## HNRNPU – Uncharacterized protein, Felis catus

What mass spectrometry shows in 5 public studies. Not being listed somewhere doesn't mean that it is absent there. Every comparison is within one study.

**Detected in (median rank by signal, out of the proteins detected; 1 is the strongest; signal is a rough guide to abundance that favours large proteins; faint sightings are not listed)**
renal medulla [#150 of 2400 (1 study)]
renal cortex [#230 of 2600 (1 study)]
oocytes [#420 of 3200 (1 study)]
brain [#370 of 1300 (1 study)]
blood serum [#610 of 1600 (1 study)]
connective tissue [#660 of 1800 (1 study)]